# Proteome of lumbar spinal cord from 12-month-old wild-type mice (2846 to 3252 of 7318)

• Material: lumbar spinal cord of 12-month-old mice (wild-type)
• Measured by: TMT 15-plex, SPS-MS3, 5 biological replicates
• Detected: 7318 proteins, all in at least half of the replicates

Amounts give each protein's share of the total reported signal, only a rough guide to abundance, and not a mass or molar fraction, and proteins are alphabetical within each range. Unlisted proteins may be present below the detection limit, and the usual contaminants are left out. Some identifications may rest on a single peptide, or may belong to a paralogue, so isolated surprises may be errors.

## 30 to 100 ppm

| gene | name |
| --- | --- |
| Acbd5 | Acyl-CoA-binding domain-containing protein 5 |
| Acin1 | Apoptotic chromatin condensation inducer in the nucleus |
| Akt3 | RAC-gamma serine/threonine-protein kinase |
| Aprt | Adenine phosphoribosyltransferase |
| Arfgef1 | Brefeldin A-inhibited guanine nucleotide-exchange protein 1 |
| Arglu1 | Arginine and glutamate-rich protein 1 |
| Arhgap26 | Rho GTPase-activating protein 26 |
| Arhgef7 | Rho guanine nucleotide exchange factor 7 |
| Arih1 | E3 ubiquitin-protein ligase ARIH1 |
| Armc10 | Armadillo repeat-containing protein 10 |
| Atxn2l | Ataxin-2-like protein |
| C1qa | Complement C1q subcomponent subunit A |
| Cacna2d3 | Voltage-dependent calcium channel subunit alpha-2/delta-3 |
| Capn7 | Calpain-7 |
| Cbs | Cystathionine beta-synthase |
| Cdc23 | Cell division cycle protein 23 homolog |
| Cep170b | Centrosomal protein of 170 kDa protein B |
| Cisd2 | CDGSH iron-sulfur domain-containing protein 2 |
| Cnpy2 | Protein canopy homolog 2 |
| Coq3 | Ubiquinone biosynthesis O-methyltransferase, mitochondrial |
| Cpped1 | Serine/threonine-protein phosphatase CPPED1 |
| Dao | D-amino-acid oxidase |
| Dmac2l | ATP synthase subunit s, mitochondrial |
| Dvl1 | Segment polarity protein dishevelled homolog DVL-1 |
| Ethe1 | Persulfide dioxygenase ETHE1, mitochondrial |
| Exoc4 | Exocyst complex component 4 |
| Exoc5 | Exocyst complex component 5 |
| Ganc | Neutral alpha-glucosidase C |
| Gfra2 | GDNF family receptor alpha-2 |
| Hdgfl2 | Hepatoma-derived growth factor-related protein 2 |
| Hebp2 | Heme-binding protein 2 |
| Iqgap1 | Ras GTPase-activating-like protein IQGAP1 |
| Larp1 | La-related protein 1 |
| Lsm4 | U6 snRNA-associated Sm-like protein LSm4 |
| Luc7l3 | Luc7-like protein 3 |
| Lzic | Protein LZIC |
| Map7 | Ensconsin |
| Mapk8ip1 | C-Jun-amino-terminal kinase-interacting protein 1 |
| Mindy2 | Ubiquitin carboxyl-terminal hydrolase MINDY-2 |
| Mras | Ras-related protein M-Ras |
| Mrpl3 | Large ribosomal subunit protein uL3m |
| Mrpl37 | Large ribosomal subunit protein mL37 |
| Mvk | Mevalonate kinase |
| Myh11 | Myosin-11 |
| Naa50 | N-alpha-acetyltransferase 50 |
| Ncstn | Nicastrin |
| Nploc4 | Nuclear protein localization protein 4 homolog |
| Ntrk2 | BDNF/NT-3 growth factors receptor |
| Odr4 | Protein odr-4 homolog |
| Otud7b | OTU domain-containing protein 7B |
| Plscr3 | Phospholipid scramblase 3 |
| Poglut1 | Protein O-glucosyltransferase 1 |
| Prkcd | Protein kinase C delta type |
| Prkce | Protein kinase C epsilon type |
| Psd2 | PH and SEC7 domain-containing protein 2 |
| Psd3 | PH and SEC7 domain-containing protein 3 |
| Pten | Phosphatidylinositol 3,4,5-trisphosphate 3-phosphatase and dual-specificity protein phosphatase PTEN |
| Ptrh2 | Peptidyl-tRNA hydrolase 2, mitochondrial |
| Rapgef2 | Rap guanine nucleotide exchange factor 2 |
| Rcc2 | Protein RCC2 |
| Rragb | Ras-related GTP-binding protein B |
| Rsu1 | Ras suppressor protein 1 |
| Scyl2 | SCY1-like protein 2 |
| Sf3b1 | Splicing factor 3B subunit 1 |
| Sh3gl3 | Endophilin-A3 |
| Sntb1 | Beta-1-syntrophin |
| Sos1 | Son of sevenless homolog 1 |
| Spag9 | C-Jun-amino-terminal kinase-interacting protein 4 |
| Sparc | SPARC |
| Tfeb | Transcription factor EB |
| Tfrc | Transferrin receptor protein 1 |
| Timm29 | Mitochondrial import inner membrane translocase subunit Tim29 |
| Trmt112 | Multifunctional methyltransferase subunit TRM112-like protein |
| Tspan15 | Tetraspanin-15 |
| Txndc5 | Thioredoxin domain-containing protein 5 |
| Uros | Uroporphyrinogen-III synthase |
| Uvrag | UV radiation resistance-associated protein |
| Vps35l | VPS35 endosomal protein-sorting factor-like |
| Vps36 | Vacuolar protein-sorting-associated protein 36 |
| Wwox | WW domain-containing oxidoreductase |
| Zwint | Outer kinetochore KNL1 complex subunit ZWINT |

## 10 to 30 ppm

| symbol | protein name |
| --- | --- |
| Abcf3 | ATP-binding cassette sub-family F member 3 |
| Abcg2 | Broad substrate specificity ATP-binding cassette transporter ABCG2 |
| Abhd17b | Alpha/beta hydrolase domain-containing protein 17B |
| Abracl | Costars family protein ABRACL |
| Abraxas2 | BRISC complex subunit Abraxas 2 |
| Acbd3 | Golgi resident protein GCP60 |
| Adck1 | AarF domain-containing protein kinase 1 |
| Adcy5 | Adenylate cyclase type 5 |
| Adcy9 | Adenylate cyclase type 9 |
| Adprs | ADP-ribosylhydrolase ARH3 |
| Agfg2 | Arf-GAP domain and FG repeat-containing protein 2 |
| Agtpbp1 | Cytosolic carboxypeptidase 1 |
| Ahi1 | Jouberin |
| Aifm3 | Apoptosis-inducing factor 3 |
| Ankrd28 | Serine/threonine-protein phosphatase 6 regulatory ankyrin repeat subunit A |
| Apoa4 | Apolipoprotein A-IV |
| Appl2 | DCC-interacting protein 13-beta |
| Aqp1 | Aquaporin-1 |
| Arhgap32 | Rho GTPase-activating protein 32 |
| Arhgef12 | Rho guanine nucleotide exchange factor 12 |
| Arhgef2 | Rho guanine nucleotide exchange factor 2 |
| Arhgef6 | Rho guanine nucleotide exchange factor 6 |
| Arl1 | ADP-ribosylation factor-like protein 1 |
| Art3 | Ecto-ADP-ribosyltransferase 3 |
| Atp2c1 | Calcium-transporting ATPase type 2C member 1 |
| Atp5pf | ATP synthase peripheral stalk subunit F6, mitochondrial |
| Avl9 | Late secretory pathway protein AVL9 homolog |
| Babam1 | BRISC and BRCA1-A complex member 1 |
| Banf1 | Barrier-to-autointegration factor |
| Bckdk | Branched-chain alpha-ketoacid dehydrogenase kinase |
| Camsap1 | Calmodulin-regulated spectrin-associated protein 1 |
| Camsap2 | Calmodulin-regulated spectrin-associated protein 2 |
| Carmil2 | Capping protein, Arp2/3 and myosin-I linker protein 2 |
| Carns1 | Carnosine synthase 1 |
| Cars2 | Probable cysteine--tRNA ligase, mitochondrial |
| Cbarp | Voltage-dependent calcium channel beta subunit-associated regulatory protein |
| Cbfb | Core-binding factor subunit beta |
| Ccdc127 | Coiled-coil domain-containing protein 127 |
| Ccdc22 | Coiled-coil domain-containing protein 22 |
| Ccdc51 | Mitochondrial potassium channel |
| Ccdc90b | Coiled-coil domain-containing protein 90B, mitochondrial |
| Ccdc93 | Coiled-coil domain-containing protein 93 |
| Ccz1 | Vacuolar fusion protein CCZ1 homolog |
| Cd44 | CD44 antigen |
| Cdc42bpb | Serine/threonine-protein kinase MRCK beta |
| Cdc42ep1 | Cdc42 effector protein 1 |
| Cdc42ep4 | Cdc42 effector protein 4 |
| Celf1 | CUGBP Elav-like family member 1 |
| Cfap36 | Cilia- and flagella-associated protein 36 |
| Chchd4 | Mitochondrial intermembrane space import and assembly protein 40 |
| Chm | Rab proteins geranylgeranyltransferase component A 1 |
| Clcn7 | H(+)/Cl(-) exchange transporter 7 |
| Clip1 | CAP-Gly domain-containing linker protein 1 |
| Clns1a | Methylosome subunit pICln |
| Clptm1 | Putative lipid scramblase CLPTM1 |
| Clstn1 | Calsyntenin-1 |
| Coa7 | Cytochrome c oxidase assembly factor 7 |
| Coil | Coilin |
| Col18a1 | Collagen alpha-1(XVIII) chain |
| Cops7b | COP9 signalosome complex subunit 7b |
| Coq8a | Atypical kinase COQ8A, mitochondrial |
| Cpd | Carboxypeptidase D |
| Cpeb3 | Cytoplasmic polyadenylation element-binding protein 3 |
| Cpt1c | Palmitoyl thioesterase CPT1C |
| Crbn | Protein cereblon |
| Crot | Peroxisomal carnitine O-octanoyltransferase |
| Csnk1a1 | Casein kinase I isoform alpha |
| Csnk2a2 | Casein kinase II subunit alpha' |
| Ctps1 | CTP synthase 1 |
| Cyp2d26 | Cytochrome P450 2D26 |
| Cyria | CYFIP-related Rac1 interactor A |
| Cystm1 | Cysteine-rich and transmembrane domain-containing protein 1 |
| Ddrgk1 | DDRGK domain-containing protein 1 |
| Dennd11 | DENN domain-containing protein 11 |
| Dennd5a | DENN domain-containing protein 5A |
| Des | Desmin |
| Dhodh | Dihydroorotate dehydrogenase (quinone), mitochondrial |
| Dlgap4 | Disks large-associated protein 4 |
| Dnajc3 | DnaJ homolog subfamily C member 3 |
| Dnhd1 | Dynein heavy chain domain-containing protein 1 |
| Dusp28 | Dual specificity phosphatase 28 |
| Eftud2 | 116 kDa U5 small nuclear ribonucleoprotein component |
| Eif2b5 | Translation initiation factor eIF2B subunit epsilon |
| Elfn2 | Protein phosphatase 1 regulatory subunit 29 |
| Elmo2 | Engulfment and cell motility protein 2 |
| Elp3 | Elongator complex protein 3 |
| Emc1 | ER membrane protein complex subunit 1 |
| Emd | Emerin |
| Ephx2 | Bifunctional epoxide hydrolase 2 |
| Eps8 | Epidermal growth factor receptor kinase substrate 8 |
| Erc1 | ELKS/Rab6-interacting/CAST family member 1 |
| Ergic1 | Endoplasmic reticulum-Golgi intermediate compartment protein 1 |
| F3 | Tissue factor |
| F8a1 | 40-kDa huntingtin-associated protein |
| Faah | Fatty-acid amide hydrolase 1 |
| Fabp4 | Fatty acid-binding protein, adipocyte |
| Faim2 | Protein lifeguard 2 |
| Fkbp15 | FK506-binding protein 15 |
| Fmnl1 | Formin-like protein 1 |
| Fmnl3 | Formin-like protein 3 |
| Fmo5 | Flavin-containing monooxygenase 5 |
| Fxyd6 | FXYD domain-containing ion transport regulator 6 |
| G3bp1 | Ras GTPase-activating protein-binding protein 1 |
| Gale | UDP-glucose 4-epimerase |
| Gapvd1 | GTPase-activating protein and VPS9 domain-containing protein 1 |
| Gatd1 | Glutamine amidotransferase-like class 1 domain-containing protein 1 |
| Gba2 | Non-lysosomal glucosylceramidase |
| Gcn1 | Stalled ribosome sensor GCN1 |
| Get4 | Golgi to ER traffic protein 4 homolog |
| Gfer | FAD-linked sulfhydryl oxidase ALR |
| Gipc1 | PDZ domain-containing protein GIPC1 |
| Glrx2 | Glutaredoxin-2, mitochondrial |
| Gmppa | Mannose-1-phosphate guanylyltransferase regulatory subunit alpha |
| Gmpr2 | GMP reductase 2 |
| Gna14 | Guanine nucleotide-binding protein subunit alpha-14 |
| Golm2 | Protein GOLM2 |
| Gpld1 | Phosphatidylinositol-glycan-specific phospholipase D |
| Grin1 | Glutamate receptor ionotropic, NMDA 1 |
| Grm1 | Metabotropic glutamate receptor 1 |
| Grm5 | Metabotropic glutamate receptor 5 |
| Grm7 | Metabotropic glutamate receptor 7 |
| Gstm2 | Glutathione S-transferase Mu 2 |
| H1-5 | Histone H1.5 |
| Hap1 | Huntingtin-associated protein 1 |
| Hapln3 | Hyaluronan and proteoglycan link protein 3 |
| Hebp1 | Heme-binding protein 1 |
| Hid1 | Protein HID1 |
| Hlcs | Biotin--protein ligase |
| Hnrnpll | Heterogeneous nuclear ribonucleoprotein L-like |
| Homer1 | Homer protein homolog 1 |
| Hspa12b | Heat shock 70 kDa protein 12B |
| Hspa1l | Heat shock 70 kDa protein 1-like |
| Ik | Protein Red |
| Il1rap | Interleukin-1 receptor accessory protein |
| Ipo4 | Importin-4 |
| Ipo9 | Importin-9 |
| Itm2b | Integral membrane protein 2B |
| Itm2c | Integral membrane protein 2C |
| Jagn1 | Protein jagunal homolog 1 |
| Jam2 | Junctional adhesion molecule B |
| Kif3b | Kinesin-like protein KIF3B |
| Kpna1 | Importin subunit alpha-5 |
| L2hgdh | L-2-hydroxyglutarate dehydrogenase, mitochondrial |
| Lama1 | Laminin subunit alpha-1 |
| Lgmn | Legumain |
| Lman2 | Vesicular integral-membrane protein VIP36 |
| Lrrc40 | Leucine-rich repeat-containing protein 40 |
| Lrrc8a | Volume-regulated anion channel subunit LRRC8A |
| Lrrfip2 | Leucine-rich repeat flightless-interacting protein 2 |
| Lsm12 | Protein LSM12 |
| Lsm14a | Protein LSM14 homolog A |
| Magi2 | Membrane-associated guanylate kinase, WW and PDZ domain-containing protein 2 |
| Manf | Mesencephalic astrocyte-derived neurotrophic factor |
| Mcrip1 | Mapk-regulated corepressor-interacting protein 1 |
| Memo1 | Protein MEMO1 |
| Mmab | Corrinoid adenosyltransferase MMAB |
| Mocs3 | Adenylyltransferase and sulfurtransferase MOCS3 |
| Mpdu1 | Mannose-P-dolichol utilization defect 1 protein |
| Mrpl11 | Large ribosomal subunit protein uL11m |
| Mrpl2 | Large ribosomal subunit protein uL2m |
| Mrps22 | Small ribosomal subunit protein mS22 |
| Mrps23 | Small ribosomal subunit protein mS23 |
| Mrps27 | Small ribosomal subunit protein mS27 |
| Mrps28 | Small ribosomal subunit protein bS1m |
| Mrps34 | Small ribosomal subunit protein mS34 |
| Mta2 | Metastasis-associated protein MTA2 |
| Mtmr1 | Phosphatidylinositol-3-phosphate phosphatase MTMR1 |
| Mvb12b | Multivesicular body subunit 12B |
| Mvd | Diphosphomevalonate decarboxylase |
| Mycbp2 | E3 ubiquitin-protein ligase MYCBP2 |
| Myg1 | MYG1 exonuclease |
| Myl6b | Myosin light chain 6B |
| Nacad | NAC-alpha domain-containing protein 1 |
| Naga | Alpha-N-acetylgalactosaminidase |
| Napepld | N-acyl-phosphatidylethanolamine-hydrolyzing phospholipase D |
| Naprt | Nicotinate phosphoribosyltransferase |
| Ndc1 | Nucleoporin NDC1 |
| Ndufaf1 | Complex I intermediate-associated protein 30, mitochondrial |
| Ndufaf3 | NADH dehydrogenase [ubiquinone] 1 alpha subcomplex assembly factor 3 |
| Ndufaf4 | NADH dehydrogenase [ubiquinone] 1 alpha subcomplex assembly factor 4 |
| Necab2 | N-terminal EF-hand calcium-binding protein 2 |
| Necap2 | Adaptin ear-binding coat-associated protein 2 |
| Nherf2 | Na(+)/H(+) exchange regulatory cofactor NHE-RF2 |
| Nlgn3 | Neuroligin-3 |
| Nop58 | Nucleolar protein 58 |
| Nos1 | Nitric oxide synthase 1 |
| Nras | GTPase NRas |
| Nrbp1 | Nuclear receptor-binding protein |
| Nrgn | Neurogranin |
| Nrn1 | Neuritin |
| Nsdhl | Sterol-4-alpha-carboxylate 3-dehydrogenase, decarboxylating |
| Nudcd2 | NudC domain-containing protein 2 |
| Nudcd3 | NudC domain-containing protein 3 |
| Nup50 | Nuclear pore complex protein Nup50 |
| Olfm2 | Noelin-2 |
| Oplah | 5-oxoprolinase |
| Oxa1l | Mitochondrial inner membrane protein OXA1L |
| P33monox | Putative monooxygenase p33MONOX |
| Paox | Peroxisomal N(1)-acetyl-spermine/spermidine oxidase |
| Papss1 | Bifunctional 3'-phosphoadenosine 5'-phosphosulfate synthase 1 |
| Paqr4 | Progestin and adipoQ receptor family member 4 |
| Pbdc1 | Protein PBDC1 |
| Pcbp4 | Poly(rC)-binding protein 4 |
| Pcnp | PEST proteolytic signal-containing nuclear protein |
| Pcsk1 | Neuroendocrine convertase 1 |
| Pcyox1l | Prenylcysteine oxidase 1-like |
| Pdlim2 | PDZ and LIM domain protein 2 |
| Pgam5 | Serine/threonine-protein phosphatase PGAM5, mitochondrial |
| Phka1 | Phosphorylase b kinase regulatory subunit alpha, skeletal muscle isoform |
| Polr2a | DNA-directed RNA polymerase II subunit RPB1 |
| Pomgnt2 | Protein O-linked-mannose beta-1,4-N-acetylglucosaminyltransferase 2 |
| Ppfia2 | Liprin-alpha-2 |
| Ppm1b | Protein phosphatase 1B |
| Ppp1r21 | Protein phosphatase 1 regulatory subunit 21 |
| Ppp2r2d | Serine/threonine-protein phosphatase 2A 55 kDa regulatory subunit B delta isoform |
| Ppp6r3 | Serine/threonine-protein phosphatase 6 regulatory subunit 3 |
| Prex1 | Phosphatidylinositol 3,4,5-trisphosphate-dependent Rac exchanger 1 protein |
| Psmf1 | Proteasome inhibitor PI31 subunit |
| Ptpn23 | Tyrosine-protein phosphatase non-receptor type 23 |
| Ptpn9 | Tyrosine-protein phosphatase non-receptor type 9 |
| Pum1 | Pumilio homolog 1 |
| Q8VE95 | UPF0598 protein C8orf82 homolog |
| Rab30 | Ras-related protein Rab-30 |
| Rab9b | Ras-related protein Rab-9B |
| Ralgapb | Ral GTPase-activating protein subunit beta |
| Ranbp3 | Ran-binding protein 3 |
| Rap1gap2 | Rap1 GTPase-activating protein 2 |
| Rbfox3 | RNA binding protein fox-1 homolog 3 |
| Rbm10 | RNA-binding protein 10 |
| Rcc1 | Regulator of chromosome condensation |
| Rfk | Riboflavin kinase |
| Rftn1 | Raftlin |
| Rhot2 | Mitochondrial Rho GTPase 2 |
| Rps6ka5 | Ribosomal protein S6 kinase alpha-5 |
| Rragc | Ras-related GTP-binding protein C |
| Ryr2 | Ryanodine receptor 2 |
| S100a9 | Protein S100-A9 |
| Sarm1 | NAD(+) hydrolase SARM1 |
| Sars2 | Serine--tRNA ligase, mitochondrial |
| Scg3 | Secretogranin-3 |
| Scn2a | Sodium channel protein type 2 subunit alpha |
| Scrg1 | Scrapie-responsive protein 1 |
| Sec11a | Signal peptidase complex catalytic subunit SEC11A |
| Sec11c | Signal peptidase complex catalytic subunit SEC11C |
| Sec23ip | SEC23-interacting protein |
| Septin10 | Septin-10 |
| Serinc5 | Serine incorporator 5 |
| Sf3b3 | Splicing factor 3B subunit 3 |
| Sgtb | Small glutamine-rich tetratricopeptide repeat-containing protein beta |
| Sigmar1 | Sigma non-opioid intracellular receptor 1 |
| Slc12a9 | Solute carrier family 12 member 9 |
| Slc38a2 | Sodium-coupled neutral amino acid symporter 2 |
| Slc39a7 | Zinc transporter SLC39A7 |
| Slc5a3 | Sodium/myo-inositol cotransporter |
| Slc7a2 | Cationic amino acid transporter 2 |
| Smarcc2 | SWI/SNF complex subunit SMARCC2 |
| Smpd1 | Sphingomyelin phosphodiesterase |
| Smu1 | WD40 repeat-containing protein SMU1 |
| Snrnp40 | U5 small nuclear ribonucleoprotein 40 kDa protein |
| Snrpa1 | U2 small nuclear ribonucleoprotein A' |
| Snx18 | Sorting nexin-18 |
| Son | Protein SON |
| Spock2 | Testican-2 |
| Sqor | Sulfide:quinone oxidoreductase, mitochondrial |
| Src | Proto-oncogene tyrosine-protein kinase Src |
| Srpk2 | SRSF protein kinase 2 |
| Srprb | Signal recognition particle receptor subunit beta |
| Srrm2 | Serine/arginine repetitive matrix protein 2 |
| Srrt | Serrate RNA effector molecule homolog |
| Sspn | Sarcospan |
| Ssr4 | Translocon-associated protein subunit delta |
| Stambp | STAM-binding protein |
| Stat3 | Signal transducer and activator of transcription 3 |
| Stx18 | Syntaxin-18 |
| Surf1 | Surfeit locus protein 1 |
| Syt5 | Synaptotagmin-5 |
| Tamm41 | Phosphatidate cytidylyltransferase, mitochondrial |
| Tango2 | Transport and Golgi organization 2 homolog |
| Taok1 | Serine/threonine-protein kinase TAO1 |
| Tapt1 | Transmembrane anterior posterior transformation protein 1 |
| Tars3 | Threonine--tRNA ligase 2, cytoplasmic |
| Tbc1d15 | TBC1 domain family member 15 |
| Tecpr1 | Tectonin beta-propeller repeat-containing protein 1 |
| Thbs1 | Thrombospondin-1 |
| Thnsl2 | Threonine synthase-like 2 |
| Timm17b | Mitochondrial import inner membrane translocase subunit Tim17-B |
| Timm23 | Mitochondrial import inner membrane translocase subunit Tim23 |
| Tm9sf2 | Transmembrane 9 superfamily member 2 |
| Tmem167a | Protein kish-A |
| Tmem47 | Transmembrane protein 47 |
| Tmem9b | Transmembrane protein 9B |
| Tmprss5 | Transmembrane protease serine 5 |
| Tnik | Traf2 and NCK-interacting protein kinase |
| Tomm20 | Mitochondrial import receptor subunit TOM20 homolog |
| Trappc13 | Trafficking protein particle complex subunit 13 |
| Trappc4 | Trafficking protein particle complex subunit 4 |
| Trim9 | E3 ubiquitin-protein ligase TRIM9 |
| Trp53i11 | Tumor protein p53-inducible protein 11 |
| Tsc2 | Tuberin |
| Tsc22d1 | TSC22 domain family protein 1 |
| Tspan3 | Tetraspanin-3 |
| Ttc39c | Tetratricopeptide repeat protein 39C |
| Txn2 | Thioredoxin, mitochondrial |
| Ube2f | NEDD8-conjugating enzyme UBE2F |
| Ube2j1 | Ubiquitin-conjugating enzyme E2 J1 |
| Ubr3 | E3 ubiquitin-protein ligase UBR3 |
| Ubtf | Nucleolar transcription factor 1 |
| Uckl1 | Uridine-cytidine kinase-like 1 |
| Ufsp2 | Ufm1-specific protease 2 |
| Upf2 | Regulator of nonsense transcripts 2 |
| Vasp | Vasodilator-stimulated phosphoprotein |
| Vgf | Neurosecretory protein VGF |
| Vkorc1 | Vitamin K epoxide reductase complex subunit 1 |
| Vkorc1l1 | Vitamin K epoxide reductase complex subunit 1-like protein 1 |
| Vps11 | Vacuolar protein sorting-associated protein 11 homolog |
| Vps33a | Vacuolar protein sorting-associated protein 33A |
| Washc1 | WASH complex subunit 1 |
| Washc2 | WASH complex subunit 2 |
| Wdr13 | WD repeat-containing protein 13 |
| Wipi2 | WD repeat domain phosphoinositide-interacting protein 2 |
| Wnt9b | Protein Wnt-9b |
| Wwp1 | NEDD4-like E3 ubiquitin-protein ligase WWP1 |
| Ybx1 | Y-box-binding protein 1 |
| Yeats2 | YEATS domain-containing protein 2 |
| Zdhhc17 | Palmitoyltransferase ZDHHC17 |
| Zranb2 | Zinc finger Ran-binding domain-containing protein 2 |